# Homo sapiens NOS1AP – Carboxyl-terminal PDZ ligand of neuronal nitric oxide synthase protein

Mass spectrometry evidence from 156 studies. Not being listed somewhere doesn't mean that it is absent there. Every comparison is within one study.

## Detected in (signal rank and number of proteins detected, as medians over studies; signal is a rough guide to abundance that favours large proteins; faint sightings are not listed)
* iPSC-derived midbrain progenitor cells — no. 1700 of 6700 (1 study)
* MCF7 and T47D cells — no. 1900 of 7400 (1 study)
* iPSC-derived astrocytes (Homo sapiens with JC polyomavirus) — no. 1900 of 7600 (1 study)
* differentiated neurons — no. 1300 of 3200 (1 study)
* ovarian clear cell carcinoma cells — no. 1900 of 6100 (1 study)
* iPSC-derived endothelial cells — no. 2200 of 6700 (1 study)
* hCMEC/D3 cells — no. 1700 of 3200 (1 study)
* embryonic stem cells — no. 2900 of 8000 (4 studies, 2500 to 3200)
* prostate cancer organoids — no. 2800 of 7100 (1 study)
* liver spheroids — no. 2600 of 5900 (1 study)
* GSC456 glioblastoma stem cells — no. 2800 of 7000 (1 study)
* A431 cells — no. 3100 of 8000 (2 studies, 2300 to 3800)
* retinal pigment epithelium — no. 3000 of 7100 (1 study)
* Flp-In 293 cells — no. 3200 of 7700 (1 study)
* ovarian tumor — no. 2900 of 6400 (1 study)
* differentiated neural progenitor cells — no. 2900 of 5900 (1 study)
* AsPC-1 cells — no. 3100 of 6700 (1 study)
* iPSC-derived astrocytes — no. 3000 of 6100 (2 studies, 2400 to 3500)
* LS180 cells — no. 4100 of 11000 (1 study)
* iPSC-derived retinal pigment epithelium — no. 3500 of 7600 (1 study)
* cortical organoids — no. 2800 of 4800 (1 study)
* MCF7 cells — no. 3300 of 6900 (9 studies, middle half 3100 to 4100)
* patient-derived tumoroids — no. 3300 of 6600 (1 study)
* NT2-D1 cells — no. 2800 of 4800 (1 study)
* Mast97 cells — no. 3900 of 8700 (1 study)
* Huh7 cells (Homo sapiens with Severe acute respiratory syndrome coronavirus 2) — no. 2700 of 4200 (1 study)
* D283 Med cells — no. 4200 of 9600 (1 study)
* BT-474 cells — no. 3900 of 8000 (2 studies, 2300 to 5400)
* embryoid bodies — no. 3700 of 7200 (1 study)
* breast tumor — no. 3600 of 6700 (1 study)
* MM.1S cells — no. 3900 of 7600 (2 studies, 2500 to 5300)
* NCI-H1975 cells — no. 4000 of 7900 (1 study)
* SK-MEL-2 cells — no. 4000 of 8000 (1 study)
* colon cancer cells — no. 3500 of 6100 (1 study)
* kidney organoids — no. 2900 of 4200 (1 study)
* A375 cells — no. 3700 of 6800 (2 studies, 2800 to 4700)
* HEK293 Flp-In cells — no. 4200 of 8400 (1 study)
* LGG275 astrocytoma cells — no. 3300 of 5300 (1 study)
* MIA PaCa-2 cells — no. 3700 of 6500 (4 studies, 3200 to 4000)
* Huh7 cells — no. 4800 of 11000 (1 study)
* cerebral organoids — no. 4100 of 7800 (1 study)
* SW1990 cells — no. 3900 of 7000 (1 study)
* MAST109 cells — no. 4400 of 8700 (1 study)
* brain organoids (Homo sapiens with Oropouche virus) — no. 3400 of 5200 (1 study)
* hepatocytes — no. 3400 of 5200 (2 studies, 3300 to 3600)
* HaCaT cells (Homo sapiens with Human alphaherpesvirus 1) — no. 3700 of 5800 (1 study)
* NCI-H660 cells — no. 4700 of 9500 (1 study)
* HepG2 cells — no. 4400 of 8000 (8 studies, middle half 3900 to 5100)
* THP-1 macrophages (Homo sapiens with Vaccinia virus) — no. 4200 of 7200 (1 study)
* KM12L4a cells — no. 3700 of 5600 (1 study)
* liver — no. 4100 of 6700 (2 studies, 3000 to 5200)
* induced pluripotent stem cells — no. 4400 of 7900 (10 studies, middle half 3500 to 5200)
* glioblastoma cells — no. 4300 of 7200 (1 study)
* THP-1 macrophages — no. 4300 of 7100 (1 study)
* HaCaT cells — no. 3800 of 5800 (1 study)
* Ewing sarcoma cells — no. 4300 of 7300 (1 study)
* HFFF-TERT fibroblasts (Homo sapiens with Human betaherpesvirus 5) — no. 4500 of 7800 (1 study)
* lung — no. 5000 of 9800 (2 studies, 5000 to 5100)
* KM12 cells — no. 4200 of 6700 (1 study)
* 2-cell embryo — no. 4000 of 6100 (1 study)
* fibroblasts (Homo sapiens with Human betaherpesvirus 5) — no. 4200 of 6900 (1 study)
* induced hepatocytes — no. 3900 of 5900 (1 study)
* T47D cells — no. 4300 of 6900 (1 study)
* kidney tubulointerstitium — no. 4300 of 6800 (1 study)
* KCNR cells — no. 4800 of 8700 (1 study)
* midbrain organoids — no. 4100 of 6300 (1 study)
* skin tumor — no. 4200 of 6500 (1 study)
* A673 cells — no. 4200 of 6300 (1 study)
* A-498 cells — no. 4500 of 7400 (1 study)
* HCT116 cells — no. 4900 of 8200 (4 studies, 4500 to 5400)
* PANC-1 cells — no. 4600 of 7100 (2 studies, 3400 to 5700)
* DLD-1 cells — no. 5300 of 9300 (2 studies, 4500 to 6000)
* MDA-MB-468 cells — no. 5700 of 11000 (1 study)
* HEK293T cells — no. 4800 of 7700 (4 studies, 360 to 6600)
* BLM cells — no. 4900 of 7700 (1 study)
* foreskin fibroblasts — no. 5300 of 9000 (1 study)
* K029A cells — no. 4600 of 6600 (1 study)
* BT-549 cells — no. 4900 of 7500 (1 study)
* DAOY cells — no. 4700 of 7000 (1 study)
* LPS141 cells — no. 5200 of 8200 (1 study)
* 22Rv1 cells — no. 4900 of 7300 (1 study)
* T-REx-293 cells — no. 5500 of 8900 (1 study)
* prostate cancer cells — no. 5300 of 8400 (2 studies, 4500 to 6200)
* metastatic pancreatic ductal adenocarcinoma tumor — no. 4900 of 7000 (1 study)
* iPSC-derived dopaminergic neurons — no. 5500 of 8800 (1 study)
* HEK293 cells — no. 5100 of 7500 (5 studies, 2700 to 5600)
* SK-MEL-147 cells — no. 5300 of 8000 (1 study)
* NCI-H2030 cells — no. 5200 of 7900 (1 study)
* Flp-In T-REx 293 cells — no. 5400 of 8300 (1 study)
* colorectal tumor — no. 6300 of 10000 (1 study)
* SW1463 cells — no. 6000 of 8600 (1 study)
* SK-MEL-28 cells — no. 7300 of 11000 (1 study)

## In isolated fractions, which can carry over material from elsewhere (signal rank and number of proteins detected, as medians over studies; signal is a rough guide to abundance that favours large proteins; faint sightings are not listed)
* iPSC-derived astrocytes, extracellular vesicles — no. 730 of 2700 (1 study)
* HEK293T cells, extracellular vesicles — no. 1100 of 4200 (1 study)
* MDA-MB-231 cells, cytosol — no. 1100 of 4200 (1 study)

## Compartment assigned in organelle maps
* mitochondrion (UniProt gives cell projection and filopodium) — NCI-H1975 cells, NCI-H2009 cells
* mitochondrial matrix (UniProt gives cell projection and filopodium) — HCC827 cells
* mitochondrial membrane (UniProt gives cell projection and filopodium) — U251 cells
* actin cytoskeleton (UniProt gives cell projection and filopodium) — HEK293 cells

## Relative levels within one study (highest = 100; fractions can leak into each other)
* biliary tract cancer cell lines 100, endometrium cancer cell lines 86, large intestine cancer cell lines 60, stomach cancer cell lines 51, down to haematopoietic and lymphoid cancer cell lines 19
* HCC1937 cells 100, MCF7 cells 97, HCC70 cells 66, HCC1187 cells 57, down to SK-BR-3 cells 37
* MCF7 cells 100, CAL-51 cells 72, HCC1143 cells 55, HCC1419 cells 53, down to SUM149PT cells 36
* HCC1599 cells 100, HCC1937 cells 92, MDA-MB-231 cells 62, MDA-MB-468 cells 61, down to SUM185PE cells 46
* induced pluripotent stem cells 100, HT-29 cells 55, RKO cells 27
* embryonic stem cells 100, embryoid bodies 81, foreskin fibroblasts 38
* embryonic stem cells 100, embryoid bodies 53, foreskin fibroblasts 31
* SNU-387 cells 100, HepG2 cells 23, HuH-6 cells 21, PLC/PRF/5 cells 16, down to Hep3B cells 13
* MCF7 cells 100, A431 cells 56, NCI-H1975 cells 51, SK-MEL-2 cells 49, down to SK-MEL-147 cells 23
* AsPC-1 cells 100, MIA PaCa-2 cells 74, PANC-1 cells 66, SW1990 cells 55, down to Panc 10.05 cells 1
* SNU-387 cells 100, HepG2 cells 23, Huh-6 cells 22, PLC/PRF/5 cells 17, down to Hep3B cells 13

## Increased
* ITM2B knockdown vs control, in migrasomes purified from human 786-O renal carcinoma cells: 1.5-fold (n=3)
* prototypic OROV BeAn infection vs mock, in brain organoids derived from human induced pluripotent stem cells: 1.7-fold (n=3)
* SARS-CoV-2 infection (24 h) vs mock, in human Calu-3 cells: 1.4-fold (n=3)
* 30 days of differentiation vs undifferentiated stem cells, in human neocortex-derived neuroepithelial stem cell cultures: 3.1-fold (n=3)
* 60 days of differentiation vs undifferentiated stem cells, in human neocortex-derived neuroepithelial stem cell cultures: 4.1-fold (n=3)
* 90 days of differentiation vs undifferentiated stem cells, in human neocortex-derived neuroepithelial stem cell cultures: 3.9-fold (n=3)
* 120 days of differentiation vs undifferentiated stem cells, in human neocortex-derived neuroepithelial stem cell cultures: 4.3-fold (n=2)
* 5 µM FRB44 vs untreated, in patient-derived GNS166 glioma stem cells cultured as adherent neural stem cell cultures: 2.8-fold (n=4)
* 5 µM FRB56 vs untreated, in patient-derived GNS166 glioma stem cells cultured as adherent neural stem cell cultures: 2.8-fold (n=4)
* chronic heat stress 39 °C for 4 days vs 37 °C, wild type, in human HEK293T cells: 1.5-fold (n=3)
* chronic heat stress 39 °C for 4 days vs 37 °C, Hsp90α knockout, in human HEK293T cells: 1.5-fold (n=3)
* iPSC 201B7 vs parental dermal fibroblasts, in human induced pluripotent stem cells 201B7 vs human dermal fibroblasts HDF1388 in culture: quantified only in iPSC (n=3)
* chronic BRAF-inhibitor resistant vs parental, both DMSO-treated, in human K029A melanoma cells: 2-fold (n=3)
* hepatocellular carcinoma tumor vs adjacent non-tumor tissue, in liver tissue from patients with hepatocellular carcinoma: 1.9-fold (n=124)
* RMC-7977 (168 h) vs DMSO, in human PANC-1 pancreatic cancer cells: 3.1-fold (n=3)
* sotorasib (5 days) vs DMSO, in human pancreatic ductal adenocarcinoma cells: 1.9-fold (n=3)
* JWJ-01-306 (5 days) vs DMSO, in human pancreatic ductal adenocarcinoma cells: 3.1-fold (n=3)

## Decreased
* cortical organoids (IDMA medium) vs undifferentiated iPSCs, in 10-week cortical organoids differentiated from human induced pluripotent stem cells vs human induced pluripotent stem cells (UCLiOO017-A-1 line): 2.3-fold (n=3)
* covalent PIN1 inhibitor CL41 vs DMSO, in cultured human cells: 1.4-fold (n=2)
* covalent PIN1 inhibitor CL71 vs DMSO, in cultured human cells: 1.7-fold (n=2)
* covalent PIN1 inhibitor CL74 vs DMSO, in cultured human cells: 1.5-fold (n=2)
* embryoid body differentiation vs undifferentiated stem cells, in embryoid bodies differentiated from human HS980 embryonic stem cells vs human HS980 embryonic stem cells: 1.9-fold (n=3)
* gefitinib-resistant HCC827/GR vs parental HCC827, in human HCC827 lung adenocarcinoma cells: 1.7-fold (n=3)
* MERS-CoV infection (24 h) vs mock, in human Huh7 hepatoma cells: 1.4-fold (n=3)
* Ngn2-induced neurons (18 days) vs hiPSCs, in human hiPSC-derived Ngn2-induced neurons vs human hiPSCs: 2.9-fold (n=2)
* day 1 vs day 0 of neuronal differentiation, in H9 human embryonic stem cells differentiating into induced neurons by NGN2 induction: 1.9-fold (n=2)
* day 2 vs day 0 of neuronal differentiation, in H9 human embryonic stem cells differentiating into induced neurons by NGN2 induction: 2.5-fold (n=2)
* day 4 vs day 0 of neuronal differentiation, in H9 human embryonic stem cells differentiating into induced neurons by NGN2 induction: 4.3-fold (n=2)
* day 6 vs day 0 of neuronal differentiation, in H9 human embryonic stem cells differentiating into induced neurons by NGN2 induction: 4.5-fold (n=2); this study has 3 more such comparisons
* day 14 of neuronal induction vs undifferentiated iPSCs, in human iPSC-derived cells carrying doxycycline-inducible NGN2, cultured feeder-free: 1.9-fold (n=3)
* TNFα and IL-1β stimulation (14 days) vs unstimulated, in small extracellular vesicles from the supernatant of human iPSC-derived astrocytes: 2-fold (n=5)
* day 17 of differentiation vs day 0, in human induced pluripotent stem cells differentiated into keratinocytes in culture: 2.7-fold (n=5)
* day 3 of neuronal differentiation vs undifferentiated iPSCs, in human KOLF2.1J iPSCs differentiated into neurons in culture: 6.7-fold (n=5)
* day 7 of neuronal differentiation vs undifferentiated iPSCs, in human KOLF2.1J iPSCs differentiated into neurons in culture: 12-fold (n=5)
* day 14 of neuronal differentiation vs undifferentiated iPSCs, in human KOLF2.1J iPSCs differentiated into neurons in culture: quantified only in day 0 (n=5)
* day 4 of differentiation vs day 0 iPSCs, in human Ff-I01 iPSCs differentiated into hepatocyte-like cells in 2D culture: 2.3-fold (n=2)
* day 7 of differentiation vs day 0 iPSCs, in human Ff-I01 iPSCs differentiated into hepatocyte-like cells in 2D culture: 1.5-fold (n=3)
* day 9 of differentiation vs day 0 iPSCs, in human Ff-I01 iPSCs differentiated into hepatocyte-like cells in 2D culture: 2-fold (n=3)
* day 11 of differentiation vs day 0 iPSCs, in human Ff-I01 iPSCs differentiated into hepatocyte-like cells in 2D culture: 2.5-fold (n=3)
* day 13 of differentiation vs day 0 iPSCs, in human Ff-I01 iPSCs differentiated into hepatocyte-like cells in 2D culture: 1.7-fold (n=3)
* erdafitinib-resistant vs parental, in human JMSU1 bladder cancer cells: 1.6-fold (n=3)
* STARD7 shRNA knockdown vs control shRNA, in human MCF7 breast cancer cells: 1.6-fold (n=3)
* long-term estrogen-deprived (LTED) vs parental, both serum-starved and unstimulated, in human MCF7 breast cancer cells: 7.5-fold (n=3)
* tamoxifen-resistant (TAMR) vs parental, both serum-starved and unstimulated, in human MCF7 breast cancer cells: quantified only in parental 0 min (n=3)
* long-term estrogen-deprived (LTED) cells in their own estrogen-free medium vs parental cells in normal medium, in human MCF7 breast cancer cells: 2.8-fold (n=3)
* tamoxifen-resistant (TAMR) cells with 4-hydroxytamoxifen vs parental cells in normal medium, in human MCF7 breast cancer cells: 17-fold (n=3)
* long-term estrogen deprivation vs parental regular medium, in human MCF7 breast cancer cells: 3.1-fold (n=3)
* KANSL2 overexpression vs empty-vector control, in human NCI-H929 multiple myeloma cells: 1.6-fold (n=4)
* temozolomide for 6 days vs untreated, in human U251 glioblastoma cells under continuous temozolomide treatment: 2.1-fold (n=5)
* TBXT-inhibiting DARPin D4 vs control DARPin E3_5, both with non-targeting sgRNA, in human UM-Chor1 chordoma cells expressing Cas9: 2.8-fold (n=3)
* TBXT-inhibiting DARPin D4 vs control DARPin E3_5, both with IGFBP3 knockout, in human UM-Chor1 chordoma cells expressing Cas9: 3.2-fold (n=3)

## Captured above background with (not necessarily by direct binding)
* PLK1-3HA pull-down vs control pull-down, in anti-HA pull-downs from human cultured cells arrested in mitosis with nocodazole and treated with BI-2536: 43-fold (n=6)
* EPHB6-BirA*-FLAG pull-down vs YFP-BirA*-FLAG control, in streptavidin pull-downs from human Flp-In T-REx HEK293 cells expressing BirA* fusion proteins, treated with tetracycline and biotin: quantified only in EPHB6 bait (n=3)
* TurboID-CFTR WT pull-down vs non-transfected cells, in streptavidin pull-downs of biotinylated proteins from human HEK293 cells: quantified only in TurboID-CFTR WT (n=4)
* GFP-Scribble pull-down vs GFP alone, in anti-GFP pull-downs from human HEK293 cells transfected with GFP or GFP-Scribble: quantified only in GFP-Scribble (n=3)
* FLAG-SCRIB pull-down vs control pull-down, in anti-FLAG pull-downs from human HEK293T cells: 1700-fold (n=9)
* miniTurbo-CSNK1G1 (30 min biotin) vs miniTurbo-V5 alone (60 min biotin), in streptavidin pull-downs from human HEK293T cells: quantified only in CK1γ1 bait (n=3)
* miniTurbo-CSNK1G2 (30 min biotin) vs miniTurbo-V5 alone (60 min biotin), in streptavidin pull-downs from human HEK293T cells: quantified only in CK1γ2 bait (n=3)
* miniTurbo-CSNK1G3 (30 min biotin) vs miniTurbo-V5 alone (60 min biotin), in streptavidin pull-downs from human HEK293T cells: quantified only in CK1γ3 bait (n=3)
* EPHA2-BirA*-FLAG BioID vs YFP-BirA*-FLAG control, in streptavidin pull-downs from human HEK293 T-REx cells expressing BirA*-FLAG fusions, induced with tetracycline and treated with biotin: quantified only in EPHA2 BioID (n=3)
* anti-AAK1 IP from wild-type vs AAK1 knockout cells, in anti-AAK1 immunoprecipitates from human hTERT RPE1 cells: 4.5-fold (n=4)
* anti-G9a pull-down vs control IgG pull-down, in immunoprecipitates from human induced pluripotent stem cells: quantified only in G9a IP (n=3, technical repeats)

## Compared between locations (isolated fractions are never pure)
* foreskin fibroblasts vs H9 embryonic stem cells, in Homo sapiens: 2.6-fold lower (n=3)
* foreskin fibroblasts vs HS980 embryonic stem cells, in Homo sapiens: 3.1-fold lower (n=3)
* hepatic stellate cells vs hepatocytes, in Homo sapiens: quantified only in Hepatocytes (n=3)
* HT-29 cells vs iPSCs, in Homo sapiens: 1.8-fold lower (n=3)
* neurites vs somata, wild-type ZNF804A, in Homo sapiens iPSC-derived cortical neurons: 1.6-fold higher (n=5)
* liver sinusoidal endothelial cells vs hepatocytes, in Homo sapiens: quantified only in Hepatocytes (n=3)
* RKO cells vs iPSCs, in Homo sapiens: 3.8-fold lower (n=3)

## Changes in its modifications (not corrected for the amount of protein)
* S209 phosphorylation (O75052): vvDD-IL2 vaccinia virus infection vs mock, in human PANC-1 pancreatic carcinoma cells: 1.3-fold lower (n=4)
* S249 phosphorylation (O75052): vvDD-IL2 vaccinia virus infection vs mock, in human PANC-1 pancreatic carcinoma cells: 1.6-fold higher (n=4)
* S266 phosphorylation (O75052): hydrocortisone (2.75 µM, 48 h) vs vehicle, in human H1944 lung adenocarcinoma cells grown after hormone deprivation: 2.9-fold lower (n=3)
* S266 phosphorylation (O75052): 10% serum (10 min) vs untreated, in human HaCaT cells: 1.5-fold lower (n=4)
* S266 phosphorylation (O75052): long-term estrogen-deprived (LTED) vs parental, both serum-starved and unstimulated, in human MCF7 breast cancer cells: 9-fold lower (n=3)
* S266 phosphorylation (O75052): cisplatin for 24 h vs untreated, V5 control cells, in human OVCAR5 ovarian cancer cells: 2.1-fold lower (n=4)
* S371 phosphorylation (O75052): CRP-XL (10 µg/ml, 5 min) vs resting, in washed blood platelets from healthy adult volunteers: 1.7-fold lower (n=5)
* S371 phosphorylation (O75052): tamoxifen-resistant (TAMR) vs parental, both serum-starved and unstimulated, in human MCF7 breast cancer cells: 20-fold lower (n=3)
* S371 phosphorylation (O75052): 10% serum (10 min) vs untreated, in human ML-1 cells: 2.5-fold lower (n=4)
* S371 phosphorylation (O75052): cisplatin for 24 h vs untreated, V5-CT45 cells, in human OVCAR5 ovarian cancer cells: 1.6-fold higher (n=4)
* S374 phosphorylation (O75052): tamoxifen-resistant (TAMR) vs parental, both serum-starved and unstimulated, in human MCF7 breast cancer cells: 20-fold lower (n=3)
* S374 phosphorylation (O75052): cisplatin for 24 h vs untreated, V5-CT45 cells, in human OVCAR5 ovarian cancer cells: 1.7-fold higher (n=4)
* T212 phosphorylation (O75052): cisplatin for 24 h vs untreated, V5 control cells, in human OVCAR5 ovarian cancer cells: 2.3-fold higher (n=4)
* T212 phosphorylation (O75052): cisplatin for 24 h vs untreated, V5-CT45 cells, in human OVCAR5 ovarian cancer cells: 2.5-fold higher (n=4)
* T212 phosphorylation (O75052): MRTX1257 (24 h) vs DMSO, in human SW837 colorectal cancer cells: 1.3-fold higher (n=4)
* T264 phosphorylation (O75052): Salmonella infection for 2 h vs 30 min, in human HCT116 cells: 1.8-fold lower (n=3)
* T264 phosphorylation (O75052): tamoxifen-resistant (TAMR) vs parental, both serum-starved and unstimulated, in human MCF7 breast cancer cells: 11-fold lower (n=3)
* Y7 phosphorylation (O75052): regorafenib, selumetinib, vemurafenib and GDC-0994 combination vs vehicle, in human SW620 colorectal carcinoma cells: 1.8-fold lower (n=2)